**CL 18:3_18:2_16:1_18:2**

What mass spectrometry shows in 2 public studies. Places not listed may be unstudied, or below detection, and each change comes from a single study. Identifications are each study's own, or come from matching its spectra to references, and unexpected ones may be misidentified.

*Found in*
skeletal muscle (Danio rerio)	1 study
A549 cells (Homo sapiens)	1 study
LS174T cells (Homo sapiens)	1 study